Uncharacterized protein (RASA1), Gallus gallus

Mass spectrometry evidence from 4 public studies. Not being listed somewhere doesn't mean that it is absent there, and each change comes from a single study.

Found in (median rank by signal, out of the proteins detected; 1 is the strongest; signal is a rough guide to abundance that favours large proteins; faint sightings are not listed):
- midbrain: rank 1900 of 5800 (1 study)
- chondrogenic micromass culture: rank 2800 of 5900 (1 study)
- DT40 cells: rank 3800 of 6100 (1 study)
- brain: rank 3900 of 6300 (1 study)